**Cer 18:1;O/20:0**

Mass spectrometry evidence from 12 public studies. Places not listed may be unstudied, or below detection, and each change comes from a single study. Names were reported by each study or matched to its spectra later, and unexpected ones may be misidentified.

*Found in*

  blood plasma (Homo sapiens) — 2 studies
  liver (Mus musculus) — 2 studies
  blood plasma (Mus musculus) — 2 studies
  Abram cells (Canis lupus familiaris) — 1 study
  CML6M cells (Canis lupus familiaris) — 1 study
  D17 cells (Canis lupus familiaris) — 1 study
  Gracie cells (Canis lupus familiaris) — 1 study
  Jones cells (Canis lupus familiaris) — 1 study
  OS24 cells (Canis lupus familiaris) — 1 study
  OSA8 cells (Canis lupus familiaris) — 1 study
  PARKS cells (Canis lupus familiaris) — 1 study
  liver (Homo sapiens) — 1 study
  urine (Homo sapiens) — 1 study
  subcutaneous adipose tissue (Homo sapiens) — 1 study
  visceral adipose tissue (Homo sapiens) — 1 study
  bone (Homo sapiens) — 1 study
  brain organoids (Homo sapiens) — 1 study
  aortic valve (Homo sapiens) — 1 study
  dorsolateral prefrontal cortex (Homo sapiens) — 1 study
  heart ventricle (Mus musculus) — 1 study

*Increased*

  fibrotic vs mildly diseased section, in tricuspid aortic valve tissue from female patients with fibro-calcific aortic valve disease: 4.9-fold (n=6)
  calcific vs mildly diseased section, in tricuspid aortic valve tissue from female patients with fibro-calcific aortic valve disease: 4.5-fold (n=6)
  calcific vs mildly diseased section, in bicuspid aortic valve tissue from male patients with fibro-calcific aortic valve disease: 1.8-fold (n=4)
  streptozotocin-induced diabetes (16 weeks) vs non-diabetic vehicle, in blood plasma of adult male FVB/NJ mice: 1.7-fold (n=6)
  NASH vs normal liver, in liver biopsies from human patients: 1.8-fold (n=20)

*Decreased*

  serine/glycine-free vs control high fat diet, both with vehicle, in liver of adult male C57BL/6J mice: 1.6-fold (n=10)